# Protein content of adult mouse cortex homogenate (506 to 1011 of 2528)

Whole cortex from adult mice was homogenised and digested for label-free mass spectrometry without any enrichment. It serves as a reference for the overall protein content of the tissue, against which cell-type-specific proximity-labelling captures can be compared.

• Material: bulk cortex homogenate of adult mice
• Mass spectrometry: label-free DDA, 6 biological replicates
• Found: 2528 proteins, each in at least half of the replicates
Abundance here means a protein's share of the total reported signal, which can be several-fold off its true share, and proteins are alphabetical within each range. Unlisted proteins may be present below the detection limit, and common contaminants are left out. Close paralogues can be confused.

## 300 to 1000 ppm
Gene name	Name
Acat3	Acetyl-Coenzyme A acetyltransferase 3
Add2	Beta-adducin
Anxa5	Annexin A5
Ap2a2	AP-2 complex subunit alpha-2
Auh	Methylglutaconyl-CoA hydratase, mitochondrial
Blmh	Bleomycin hydrolase
Cend1	Cell cycle exit and neuronal differentiation protein 1
Cmpk1	UMP-CMP kinase
Coro1c	Coronin-1C
Ctbp1	C-terminal-binding protein 1
Elob	Elongin-B
Ensa	Alpha-endosulfine
Fabp3	Fatty acid-binding protein, heart
Fhad1	Forkhead-associated domain-containing protein 1
Gng7	Guanine nucleotide-binding protein G(I)/G(S)/G(O) subunit gamma-7
Gsta4	Glutathione S-transferase A4
Hapln1	Hyaluronan and proteoglycan link protein 1
Hnrnpdl	Heterogeneous nuclear ribonucleoprotein D-like
Hpcal4	Hippocalcin-like protein 4
Hspa12a	Heat shock 70 kDa protein 12A
Idh2	Isocitrate dehydrogenase [NADP], mitochondrial
Immt	MICOS complex subunit Mic60
Luzp4	Leucine zipper protein 4
Map2k1	Dual specificity mitogen-activated protein kinase kinase 1
Mapre3	Microtubule-associated protein RP/EB family member 3
Naxe	NAD(P)H-hydrate epimerase
Ndufa2	NADH dehydrogenase [ubiquinone] 1 alpha subcomplex subunit 2
Ndufa9	NADH dehydrogenase [ubiquinone] 1 alpha subcomplex subunit 9, mitochondrial
Ndufab1	Acyl carrier protein, mitochondrial
Ndufb10	NADH dehydrogenase [ubiquinone] 1 beta subcomplex subunit 10
Ndufs2	NADH dehydrogenase [ubiquinone] iron-sulfur protein 2, mitochondrial
Npm1	Nucleophosmin
Ogdhl	2-oxoglutarate dehydrogenase-like, mitochondrial
Pc	Pyruvate carboxylase, mitochondrial
Pcbp1	Poly(rC)-binding protein 1
Phb1	Prohibitin 1
Phf24	PHD finger protein 24
Plcb1	1-phosphatidylinositol 4,5-bisphosphate phosphodiesterase beta-1
Prkar2b	cAMP-dependent protein kinase type II-beta regulatory subunit
Psip1	PC4 and SFRS1-interacting protein
Psma6	Proteasome subunit alpha type-6
Psmb1	Proteasome subunit beta type-1
Rab1b	Ras-related protein Rab-1B
Rala	Ras-related protein Ral-A
Rap1gds1	Rap1 GTPase-GDP dissociation stimulator 1
Reep5	Receptor expression-enhancing protein 5
Rpl5	Large ribosomal subunit protein uL18
Rpl8	Large ribosomal subunit protein uL2
Rps14	Small ribosomal subunit protein uS11
Rps19	Small ribosomal subunit protein eS19
Rps28	Small ribosomal subunit protein eS28
Sh3bgrl3	SH3 domain-binding glutamic acid-rich-like protein 3
Slc25a13	Electrogenic aspartate/glutamate antiporter SLC25A13, mitochondrial
Tceal5	Transcription elongation factor A protein-like 5
Tppp3	Tubulin polymerization-promoting protein family member 3

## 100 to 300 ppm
Gene	Description
Aak1	AP2-associated protein kinase 1
Abi2	Abl interactor 2
Abracl	Costars family protein ABRACL
Acaa2	3-ketoacyl-CoA thiolase, mitochondrial
Acadl	Long-chain specific acyl-CoA dehydrogenase, mitochondrial
Acly	ATP-citrate synthase
Aco1	Cytoplasmic aconitate hydratase
Acot2	Acyl-coenzyme A thioesterase 2, mitochondrial
Acp1	Low molecular weight phosphotyrosine protein phosphatase
Actc1/Acta1	Actin, alpha cardiac muscle 1
Actn4	Alpha-actinin-4
Actr3b	Actin-related protein 3B
Acyp1	Acylphosphatase-1
Adap1	ArfGAP with dual PH domains 1
Adh5	Alcohol dehydrogenase class-3
Adk	Adenosine kinase
Ahcy	Adenosylhomocysteinase
Alcam	CD166 antigen
Aldh1l1	Cytosolic 10-formyltetrahydrofolate dehydrogenase
Aldh4a1	Delta-1-pyrroline-5-carboxylate dehydrogenase, mitochondrial
Aldh7a1	Alpha-aminoadipic semialdehyde dehydrogenase
Anks1b	Ankyrin repeat and sterile alpha motif domain-containing protein 1B
Anp32e	Acidic leucine-rich nuclear phosphoprotein 32 family member E
Anxa6	Annexin A6
Ap1b1	AP complex subunit beta
Apex1	DNA repair nuclease/redox regulator APEX1
Apoe	Apolipoprotein E
Arhgap23	Rho GTPase-activating protein 23
Arl3	ADP-ribosylation factor-like protein 3
Arl8a	ADP-ribosylation factor-like protein 8A
Arl8b	ADP-ribosylation factor-like protein 8B
Arpc5	Actin-related protein 2/3 complex subunit 5
Arpp19	cAMP-regulated phosphoprotein 19
Arrb1	Beta-arrestin-1
Atic	Bifunctional purine biosynthesis protein ATIC
Atp2b3	Calcium-transporting ATPase
Atp2b4	Plasma membrane calcium-transporting ATPase 4
Atp5if1	ATPase inhibitor, mitochondrial
Atp6v1g1	V-type proton ATPase subunit G 1
Baiap2	BAR/IMD domain-containing adapter protein 2
Bcas1	Breast carcinoma-amplified sequence 1 homolog
Bcat1	Branched-chain-amino-acid aminotransferase, cytosolic
Bdh1	D-beta-hydroxybutyrate dehydrogenase, mitochondrial
Bphl	Serine hydrolase BPHL
Bpnt1	3'(2'),5'-bisphosphate nucleotidase 1
Brk1	Protein BRICK1
Brwd1	Bromodomain and WD repeat-containing protein 1
Bsg	Basigin
Bsn	Protein bassoon
Btf3l4	Transcription factor BTF3 homolog 4
Bzw1	eIF5-mimic protein 2
Cadm1	Cell adhesion molecule 1
Cadm2	Cell adhesion molecule 2
Cadm3	Cell adhesion molecule 3
Cadps	Calcium-dependent secretion activator 1
Camk2d	calcium/calmodulin-dependent protein kinase
Camk2g	Calcium/calmodulin-dependent protein kinase type II subunit gamma
Cand1	Cullin-associated NEDD8-dissociated protein 1
Cap2	Adenylyl cyclase-associated protein 2
Cct3	T-complex protein 1 subunit gamma
Cct4	T-complex protein 1 subunit delta
Cct5	T-complex protein 1 subunit epsilon
Cct6a	T-complex protein 1 subunit zeta
Cct7	T-complex protein 1 subunit eta
Cct8	T-complex protein 1 subunit theta
Cd9	CD9 antigen
Cdc37	Hsp90 co-chaperone Cdc37
Cdk5	Cyclin-dependent kinase 5
Celf2	CUGBP Elav-like family member 2
Cfl2	Cofilin-2
Chchd3	MICOS complex subunit Mic19
Chmp4b	Charged multivesicular body protein 4b
Clic4	Chloride intracellular channel protein 4
Cndp2	Cytosolic non-specific dipeptidase
Coro1b	Coronin-1B
Coro2b	Coronin-2B
Cpe	Carboxypeptidase E
Cpne6	Copine-6
Crk	Adapter molecule crk
Cryz	Quinone oxidoreductase
Csnk2a1	Casein kinase II subunit alpha
Csnk2b	Casein kinase II subunit beta
Cstb	Cystatin-B
Ctnnb1	Catenin beta-1
Cttn	Src substrate cortactin
Cyb5r3	NADH-cytochrome b5 reductase 3
Dars1	Aspartate--tRNA ligase, cytoplasmic
Dbnl	Drebrin-like protein
Dclk1	Serine/threonine-protein kinase DCLK1
Dctn1	Dynactin subunit 1
Dctn2	Dynactin subunit 2
Ddc	Aromatic-L-amino-acid decarboxylase
Ddx17	Probable ATP-dependent RNA helicase DDX17
Ddx39b/Ddx39a	Spliceosome RNA helicase Ddx39b
Decr1	2,4-dienoyl-CoA reductase [(3E)-enoyl-CoA-producing], mitochondrial
Dhx9	ATP-dependent RNA helicase A
Diras2	GTP-binding protein Di-Ras2
Dlg2	Disks large homolog 2
Dlg3	Disks large homolog 3
Dmtn	Dematin
Dmxl2	DmX-like protein 2
Dnaja1	DnaJ homolog subfamily A member 1
Dnajc6	Auxilin
Dnm1l	Dynamin-1-like protein
Dnm3	Dynamin-3
Dtd1	D-aminoacyl-tRNA deacylase 1
Dusp3	Dual specificity protein phosphatase 3
Dync1h1	Cytoplasmic dynein 1 heavy chain 1
Dync1i1	Cytoplasmic dynein 1 intermediate chain 1
Dynlrb1	Dynein light chain roadblock-type 1
Eci1	Enoyl-CoA delta isomerase 1, mitochondrial
Ehd3	EH domain-containing protein 3
Eif1/Eif1b	Eukaryotic translation initiation factor 1
Elavl1	ELAV-like protein 1
Enoph1	Enolase-phosphatase E1
Epb41l1	Band 4.1-like protein 1
Epdr1	Mammalian ependymin-related protein 1
Epn1	Epsin-1
Erh	Enhancer of rudimentary homolog
Ermn	Ermin
Erp44	Endoplasmic reticulum resident protein 44
Ezr	Ezrin
Fabp7	Fatty acid-binding protein, brain
Fahd2a	Oxaloacetate tautomerase Fahd2a, mitochondrial
Fbxo2	F-box only protein 2
Fgf12/Fgf14	Fibroblast growth factor 12
Fis1	Mitochondrial fission 1 protein
Fkbp3	Peptidyl-prolyl cis-trans isomerase FKBP3
Fus	RNA-binding protein FUS
Gabarapl2	Gamma-aminobutyric acid receptor-associated protein-like 2
Gad2	Glutamate decarboxylase 2
Gars1	Glycine--tRNA ligase
Gfap	Glial fibrillary acidic protein
Glrx	Glutaredoxin-1
Gm49804	Small ribosomal subunit protein eS10
Gnaq	Guanine nucleotide-binding protein G(q) subunit alpha
Gnb5	Guanine nucleotide-binding protein subunit beta-5
Gng4	Guanine nucleotide-binding protein G(I)/G(S)/G(O) subunit gamma-4
Gpd1	Glycerol-3-phosphate dehydrogenase [NAD(+)], cytoplasmic
Gphn	Gephyrin
Gpx4	Phospholipid hydroperoxide glutathione peroxidase GPX4
Grb2	Growth factor receptor-bound protein 2
Grhpr	Glyoxylate reductase/hydroxypyruvate reductase
Gria2	Glutamate receptor 2
Gsk3b	Glycogen synthase kinase-3 beta
Gsr	Glutathione reductase, mitochondrial
Hacd3	Very-long-chain (3R)-3-hydroxyacyl-CoA dehydratase 3
Hadh	Hydroxyacyl-coenzyme A dehydrogenase, mitochondrial
Hadha	Trifunctional enzyme subunit alpha, mitochondrial
Hadhb	Trifunctional enzyme subunit beta, mitochondrial
Hagh	Hydroxyacylglutathione hydrolase, mitochondrial
Hars1	Histidine--tRNA ligase, cytoplasmic
Hdgf	Hepatoma-derived growth factor
Hebp1	Heme-binding protein 1
Hectd4	HECT domain E3 ubiquitin protein ligase 4
Hibadh	3-hydroxyisobutyrate dehydrogenase, mitochondrial
Hibch	3-hydroxyisobutyryl-CoA hydrolase, mitochondrial
Hint2	Adenosine 5'-monophosphoramidase HINT2
Hnrnpa0	Heterogeneous nuclear ribonucleoprotein A0
Hnrnpab	Heterogeneous nuclear ribonucleoprotein A/B
Hnrnpc	Heterogeneous nuclear ribonucleoproteins C1/C2
Hnrnpl	Heterogeneous nuclear ribonucleoprotein L
Hnrnpm	Heterogeneous nuclear ribonucleoprotein M
Hnrnpr	Heterogeneous nuclear ribonucleoprotein Q
Hnrnpu	Heterogeneous nuclear ribonucleoprotein U
Hras	GTPase HRas
Hsd17b10	3-hydroxyacyl-CoA dehydrogenase type-2
Hsp90b1	Endoplasmin
Hspa4l	Heat shock 70 kDa protein 4L
Iars2	Isoleucine--tRNA ligase, mitochondrial
Icam5	Intercellular adhesion molecule 5
Idh1	Isocitrate dehydrogenase [NADP] cytoplasmic
IGHG3	IgG3
Igsf8	Immunoglobulin superfamily member 8
Iho1	Interactor of HORMAD1 protein 1
Inpp1	Inositol polyphosphate 1-phosphatase
Itpa	Inosine triphosphate pyrophosphatase
Ivd	Isovaleryl-CoA dehydrogenase, mitochondrial
Jpt1	Jupiter microtubule associated homolog 1
Jup	Junction plakoglobin
Kcnab2	Voltage-gated potassium channel subunit beta-2
Kgd4	Alpha-ketoglutarate dehydrogenase component 4
Khdrbs1	KH domain-containing, RNA-binding, signal transduction-associated protein 1
Khsrp	Far upstream element-binding protein 2
Kiaa0513	Uncharacterized protein KIAA0513
Kif5c	Kinesin heavy chain isoform 5C
Kpnb1	Importin subunit beta-1
Lactb2	Endoribonuclease LACTB2
Lancl2	LanC-like protein 2
Letm1	Mitochondrial proton/calcium exchanger protein
Lgalsl	Galectin-related protein
Lgi1	Leucine-rich glioma-inactivated protein 1
Lin7a	Protein lin-7 homolog A
Lta4h	Leukotriene A-4 hydrolase
Lxn	Latexin
Mag	Myelin-associated glycoprotein
Map2k4	Dual specificity mitogen-activated protein kinase kinase 4
Map4	Microtubule-associated protein 4
Map6d1	MAP6 domain-containing protein 1
Mapk3	Mitogen-activated protein kinase 3
Mat2a	S-adenosylmethionine synthase isoform type-2
Matr3	Matrin-3
Me1	NADP-dependent malic enzyme
Mecr	Enoyl-[acyl-carrier-protein] reductase, mitochondrial
Mgst3	Glutathione S-transferase 3, mitochondrial
Mpc2	Mitochondrial pyruvate carrier 2
Mpi	Mannose-6-phosphate isomerase
Mpst	3-mercaptopyruvate sulfurtransferase
Mtch2	Mitochondrial carrier homolog 2
Mtcl3	Microtubule cross-linking factor 3
Mtco1	Cytochrome c oxidase subunit 1
Myh10	Myosin-10
Myl12b/Myl9	Myosin regulatory light chain 12B
Nap1l1	Nucleosome assembly protein 1-like 1
Nap1l4	Nucleosome assembly protein 1-like 4
Napa	Alpha-soluble NSF attachment protein
Nars1	Asparagine--tRNA ligase, cytoplasmic
Nckap1	Nck-associated protein 1
Ncl	Nucleolin
Ndufa11	NADH dehydrogenase [ubiquinone] 1 alpha subcomplex subunit 11
Ndufa12	NADH dehydrogenase [ubiquinone] 1 alpha subcomplex subunit 12
Ndufa13	NADH dehydrogenase [ubiquinone] 1 alpha subcomplex subunit 13
Ndufa3	NADH dehydrogenase [ubiquinone] 1 alpha subcomplex subunit 3
Ndufa6	NADH dehydrogenase [ubiquinone] 1 alpha subcomplex subunit 6
Ndufa7	NADH dehydrogenase [ubiquinone] 1 alpha subcomplex subunit 7
Ndufb1	NADH dehydrogenase [ubiquinone] 1 beta subcomplex subunit 1
Ndufb2	NADH dehydrogenase [ubiquinone] 1 beta subcomplex subunit 2, mitochondrial
Ndufb5	NADH dehydrogenase [ubiquinone] 1 beta subcomplex subunit 5, mitochondrial
Ndufb7	NADH dehydrogenase [ubiquinone] 1 beta subcomplex subunit 7
Ndufb8	NADH dehydrogenase [ubiquinone] 1 beta subcomplex subunit 8, mitochondrial
Ndufb9	NADH dehydrogenase [ubiquinone] 1 beta subcomplex subunit 9
Ndufs7	NADH dehydrogenase [ubiquinone] iron-sulfur protein 7, mitochondrial
Ndufs8	NADH dehydrogenase [ubiquinone] iron-sulfur protein 8, mitochondrial
Ndufv3	NADH dehydrogenase [ubiquinone] flavoprotein 3, mitochondrial
Nebl	LIM zinc-binding domain-containing Nebulette
Necap1	Adaptin ear-binding coat-associated protein 1
Nefh	Neurofilament heavy polypeptide
Nherf1	Na(+)/H(+) exchange regulatory cofactor NHE-RF1
Nipsnap2	Protein NipSnap homolog 2
Nptxr	Neuronal pentraxin receptor
Nrcam	Neuronal cell adhesion molecule
Nsfl1c	NSFL1 cofactor p47
Nt5c	5'(3')-deoxyribonucleotidase, cytosolic type
Nt5dc3	5'-nucleotidase domain-containing protein 3
Nudc	Nuclear migration protein nudC
Oat	Ornithine aminotransferase, mitochondrial
Ola1	Obg-like ATPase 1
Opa1	Dynamin-like GTPase OPA1, mitochondrial
Osbpl1a	Oxysterol-binding protein-related protein 1
Oxr1	Oxidation resistance protein 1
P4hb	Protein disulfide-isomerase
Pa2g4	Proliferation-associated protein 2G4
Pabpc1	Polyadenylate-binding protein 1
Pacs1	Phosphofurin acidic cluster sorting protein 1
Pacsin2	Protein kinase C and casein kinase substrate in neurons protein 2
Pcbp2	Poly(rC)-binding protein 2
Pcca	Propionyl-CoA carboxylase alpha chain, mitochondrial
Pccb	Propionyl-CoA carboxylase beta chain, mitochondrial
Pcmt1	Protein-L-isoaspartate(D-aspartate) O-methyltransferase
Pcp4l1	Purkinje cell protein 4-like protein 1
Pcsk1n	ProSAAS
Pdap1	28 kDa heat- and acid-stable phosphoprotein
Pdcd5	Programmed cell death protein 5
Pde1b	Dual specificity calcium/calmodulin-dependent 3',5'-cyclic nucleotide phosphodiesterase 1B
Pde2a	cGMP-dependent 3',5'-cyclic phosphodiesterase
Pdhx	Pyruvate dehydrogenase protein X component, mitochondrial
Pfkl	ATP-dependent 6-phosphofructokinase, liver type
Pgd	6-phosphogluconate dehydrogenase, decarboxylating
Pgm2l1	Glucose 1,6-bisphosphate synthase
Pgp	Glycerol-3-phosphate phosphatase
Pgrmc1	Membrane-associated progesterone receptor component 1
Phgdh	D-3-phosphoglycerate dehydrogenase
Phpt1	14 kDa phosphohistidine phosphatase
Pin1	Peptidyl-prolyl cis-trans isomerase NIMA-interacting 1
Pip4k2b	Phosphatidylinositol 5-phosphate 4-kinase type-2 beta
Pip4k2c	Phosphatidylinositol 5-phosphate 4-kinase type-2 gamma
Pip5k1c	Phosphatidylinositol 4-phosphate 5-kinase type-1 gamma
Pitpna	Phosphatidylinositol transfer protein alpha isoform
Pld3	5'-3' exonuclease PLD3
Plpbp	Pyridoxal phosphate homeostasis protein
Plxnd1	Plexin-D1
Ppa2	Inorganic pyrophosphatase 2, mitochondrial
Ppib	Peptidyl-prolyl cis-trans isomerase B
Ppid	Peptidyl-prolyl cis-trans isomerase D
Ppm1a	Protein phosphatase 1A
Ppm1e	Protein phosphatase 1E
Ppme1	Protein phosphatase methylesterase 1
Ppp1cb	Serine/threonine-protein phosphatase PP1-beta catalytic subunit
Ppp1cc	Serine/threonine-protein phosphatase PP1-gamma catalytic subunit
Ppp1r1a	Protein phosphatase 1 regulatory subunit 1A
Ppp1r7	Protein phosphatase 1 regulatory subunit 7
Ppp1r9b	Neurabin-2
Ppp2r2a	Serine/threonine-protein phosphatase 2A 55 kDa regulatory subunit B alpha isoform
Ppp3cb	Serine/threonine-protein phosphatase 2B catalytic subunit beta isoform
Ppp5c	Serine/threonine-protein phosphatase 5
Prdm16	Histone-lysine N-methyltransferase PRDM16
Prep	Prolyl endopeptidase
Prkar2a	cAMP-dependent protein kinase type II-alpha regulatory subunit
Prkca	Protein kinase C
Prkcb	Protein kinase C beta type
Prkce	Protein kinase C epsilon type
Prkcg	Protein kinase C gamma type
Prkcsh	Glucosidase 2 subunit beta
Prmt1	Protein arginine N-methyltransferase 1
Prnp	Major prion protein
Prxl2a	Peroxiredoxin-like 2A
Psma2	Proteasome subunit alpha type-2
Psma3	Proteasome subunit alpha type-3
Psma4	Proteasome subunit alpha type-4
Psmb2	Proteasome subunit beta type-2
Psmb3	Proteasome subunit beta type-3
Psmb4	Proteasome subunit beta type-4
Psmb5	Proteasome subunit beta type-5
Psmb7	Proteasome subunit beta type-7
Psmc1	26S proteasome regulatory subunit 4
Psmc5	26S proteasome regulatory subunit 8
Psmd12	26S proteasome non-ATPase regulatory subunit 12
Psmd13	26S proteasome non-ATPase regulatory subunit 13
Psmd2	26S proteasome non-ATPase regulatory subunit 2
Psmd4	26S proteasome non-ATPase regulatory subunit 4
Ptbp2	Polypyrimidine tract-binding protein 2
Ptgds	Prostaglandin-H2 D-isomerase
Ptma	Prothymosin alpha
Ptpa	Serine/threonine-protein phosphatase 2A activator
Purb	Transcriptional regulator protein Pur-beta
Pvalb	Parvalbumin alpha
Pygm	Glycogen phosphorylase, muscle form
Rab14	Ras-related protein Rab-14
Rack1	Small ribosomal subunit protein RACK1
Rad23b	UV excision repair protein RAD23 homolog B
Rap2a	Ras-related protein Rap-2a
Rars1	Arginine--tRNA ligase, cytoplasmic
Rbmxl1	RNA binding motif protein, X-linked-like-1
Rcn2	Reticulocalbin-2
Rgs6	Regulator of G-protein signaling 6
Rhob	Rho-related GTP-binding protein RhoB
Rnf214	RING finger protein 214
Rph3a	Rabphilin-3A
Rpl10/Rpl10l	Large ribosomal subunit protein uL16
Rpl10a	Large ribosomal subunit protein uL1
Rpl11	Large ribosomal subunit protein uL5
Rpl12	Large ribosomal subunit protein uL11
Rpl13	Large ribosomal subunit protein eL13
Rpl13a	Large ribosomal subunit protein uL13
Rpl14	Large ribosomal subunit protein eL14
Rpl15	Large ribosomal subunit protein eL15
Rpl17	Large ribosomal subunit protein uL22
Rpl18	Large ribosomal subunit protein eL18
Rpl19	Large ribosomal subunit protein eL19
Rpl22	Large ribosomal subunit protein eL22
Rpl23	Large ribosomal subunit protein uL14
Rpl24	Large ribosomal subunit protein eL24
Rpl26	Large ribosomal subunit protein uL24
Rpl27	Large ribosomal subunit protein eL27
Rpl27a	Large ribosomal subunit protein uL15
Rpl3	Large ribosomal subunit protein uL3
Rpl30	Large ribosomal subunit protein eL30
Rpl31	Large ribosomal subunit protein eL31
Rpl38	Large ribosomal subunit protein eL38
Rpl4	Large ribosomal subunit protein uL4
Rpl6	Large ribosomal subunit protein eL6
Rpl7	Large ribosomal subunit protein uL30
Rpl9	Large ribosomal subunit protein uL6
Rps11	Small ribosomal subunit protein uS17
Rps12	Small ribosomal subunit protein eS12
Rps13	Small ribosomal subunit protein uS15
Rps15a	Small ribosomal subunit protein uS8
Rps16	Small ribosomal subunit protein uS9
Rps18	Small ribosomal subunit protein uS13
Rps23	Small ribosomal subunit protein uS12
Rps24	Small ribosomal subunit protein eS24
Rps25	Small ribosomal subunit protein eS25
Rps27	Small ribosomal subunit protein eS27
Rps3	Small ribosomal subunit protein uS3
Rps3a	Small ribosomal subunit protein eS1
Rps4x	Small ribosomal subunit protein eS4
Rps5	Small ribosomal subunit protein uS7
Rps6	Small ribosomal subunit protein eS6
Rps7	Small ribosomal subunit protein eS7
Rps8	Small ribosomal subunit protein eS8
Rps9	Small ribosomal subunit protein uS4
Rtcb	RNA-splicing ligase RtcB homolog
S100a5	Protein S100-A5
Sars1	Serine--tRNA ligase, cytoplasmic
Scamp1	Secretory carrier-associated membrane protein 1
Scamp5	Secretory carrier-associated membrane protein 5
Scn2a	Sodium channel protein type 2 subunit alpha
Scp2	Sterol carrier protein 2
Septin2	Septin-2
Sfpq	Splicing factor, proline- and glutamine-rich
Sfxn1	Sideroflexin-1
Sfxn5	Sideroflexin-5
Sgip1	SH3-containing GRB2-like protein 3-interacting protein 1
Sh3bgrl	Adapter Sh3bgrl
Sh3glb2	Endophilin-B2
Sirt2	NAD-dependent protein deacetylase sirtuin-2
Slc25a11	Mitochondrial 2-oxoglutarate/malate carrier protein
Slc2a3	Solute carrier family 2, facilitated glucose transporter member 3
Slc30a3	Probable proton-coupled zinc antiporter SLC30A3
Slc32a1	Vesicular inhibitory amino acid transporter
Slc3a2	Amino acid transporter heavy chain SLC3A2
Slc4a10	Sodium-driven chloride bicarbonate exchanger
Slc6a11	Sodium- and chloride-dependent GABA transporter 3
Smap1	Stromal membrane-associated protein 1
Snrpd3	Small nuclear ribonucleoprotein Sm D3
Spr	Sepiapterin reductase
Srm	Spermidine synthase
Srsf3	Serine/arginine-rich splicing factor 3
Strn4	Striatin-4
Stx12	Syntaxin-12
Sub1	Activated RNA polymerase II transcriptional coactivator p15
Sv2b	Synaptic vesicle glycoprotein 2B
Syngap1	Ras/Rap GTPase-activating protein SynGAP
Synpo	Synaptopodin
Taldo1	Transaldolase
Tardbp	TAR DNA-binding protein 43
Tcp1	T-complex protein 1 subunit alpha
Tfg	PB1 domain-containing protein
Timm13	Mitochondrial import inner membrane translocase subunit Tim13
Timm9	Mitochondrial import inner membrane translocase subunit Tim9
Tmod2	Tropomodulin-2
Tnks1bp1	182 kDa tankyrase-1-binding protein
Tollip	Toll-interacting protein
Tomm20	Mitochondrial import receptor subunit TOM20 homolog
Tomm70	Mitochondrial import receptor subunit TOM70
Tpd52l2	Tumor protein D54
Tprg1l	Tumor protein p63-regulated gene 1-like protein
Tsc22d1	TSC22 domain family protein 1
Tspan2	Tetraspanin-2
Tst	Thiosulfate sulfurtransferase
Twf2	Twinfilin-2
Txn2	Thioredoxin, mitochondrial
Txndc17	Thioredoxin domain-containing protein 17
Txnl1	Thioredoxin-like protein 1
Ube2d2/Ube2d3/Ube2d1	Ubiquitin-conjugating enzyme E2 D2
Ube2l3	Ubiquitin-conjugating enzyme E2 L3
Ubqln2	Ubiquilin-2
Ufm1	Ubiquitin-fold modifier 1
Ugp2	UTP--glucose-1-phosphate uridylyltransferase
Uqcr10	Cytochrome b-c1 complex subunit 9
Vapb	Vesicle-associated membrane protein-associated protein B
Vat1	Synaptic vesicle membrane protein VAT-1 homolog
Vat1l	Synaptic vesicle membrane protein VAT-1 homolog-like
Vim	Vimentin
Vps13d	Vacuolar protein sorting 13D
Vps26b	Vacuolar protein sorting-associated protein 26B
Vps29	Vacuolar protein sorting-associated protein 29
Wars1	Tryptophan--tRNA ligase, cytoplasmic
Wasf1	Actin-binding protein WASF1
Wbp2	WW domain-binding protein 2
Xpnpep1	Xaa-Pro aminopeptidase 1